Title: Arabidopsis thaliana At3g05625, At3g05625 [AT3G05625]

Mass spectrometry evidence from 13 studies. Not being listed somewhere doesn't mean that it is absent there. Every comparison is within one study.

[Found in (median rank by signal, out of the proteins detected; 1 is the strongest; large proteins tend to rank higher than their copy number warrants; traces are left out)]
- leaf epidermis: rank 1700 of 3700 (1 study)
- leaf: rank 1500 of 3100 (2 studies, 1000 to 2100)
- seedling: rank 2300 of 6100 (5 studies, 1300 to 3500)
- whole plant: rank 2800 of 6500 (3 studies, 1800 to 3100)
- leaf epidermis (Arabidopsis thaliana with Fusarium graminearum): rank 2400 of 3600 (1 study)
- seed: rank 3500 of 7800 (1 study)

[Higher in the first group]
- 8 h high light vs normal light [leaves of 5-week-old Arabidopsis thaliana Col-0 plants]: 1.6x (n=4)

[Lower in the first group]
- 90 min twilight vs 0 min twilight in wild type [rosettes of Arabidopsis thaliana Col-0 plants grown in 12 h light/12 h dark]: 1.8x (n=4)
- proUBQ10::sfGFP-MfnG (OMY-producing) vs wild type [shoots of 14-day-old Arabidopsis thaliana seedlings grown on MS Gelzan plates]: 1.6x (n=3)
- nitrogen starvation vs control with nitrogen, in atg7 knockout [Arabidopsis thaliana plants]: 1.6x (n=4)